== Danio rerio manf Mesencephalic astrocyte-derived neurotrophic factor precursor [Q08CA7] ==

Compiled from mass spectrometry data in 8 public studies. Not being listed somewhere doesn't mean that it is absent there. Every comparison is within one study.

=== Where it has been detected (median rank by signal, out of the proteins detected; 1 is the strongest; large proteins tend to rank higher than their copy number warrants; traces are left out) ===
gastrointestinal tract [no. 330 of 1700 (1 study)]
liver [no. 1000 of 5200 (1 study)]
sperm [no. 1300 of 4700 (1 study)]
endothelial cells [no. 840 of 2000 (1 study)]
larval trunk [no. 1600 of 5700 (1 study)]
atrium [no. 1800 of 5300 (1 study)]
PAC2 cells [no. 2000 of 6400 (1 study)]
ventricle [no. 1900 of 5000 (1 study)]
larva [no. 2300 of 6000 (1 study)]